Title: Vitis vinifera VIT_16s0022g01460 – Small ribosomal subunit protein uS10 domain-containing protein

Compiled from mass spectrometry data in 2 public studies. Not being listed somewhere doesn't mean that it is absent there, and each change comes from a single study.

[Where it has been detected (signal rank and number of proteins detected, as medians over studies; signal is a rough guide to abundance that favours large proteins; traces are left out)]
* leaf petiole (Vitis vinifera with Grapevine red blotch virus); no. 120 of 4000 (1 study)
* leaf petiole; no. 140 of 3900 (1 study)
* berry mesocarp; no. 280 of 1400 (1 study)
* leaf (Vitis vinifera with Grapevine red blotch virus); no. 550 of 3000 (1 study)
* young leaf (Vitis vinifera with Grapevine red blotch virus); no. 530 of 2400 (1 study)
* leaf; no. 590 of 2900 (1 study)
* young leaf; no. 590 of 2400 (1 study)

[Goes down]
* veraison vs pre-veraison, in berry mesocarp of Niagara Rosada grapevine: 2.4× (n=3)
* post-veraison vs pre-veraison, in berry mesocarp of Niagara Rosada grapevine: 5× (n=3)
* post-veraison vs veraison, in berry mesocarp of Niagara Rosada grapevine: 2× (n=3)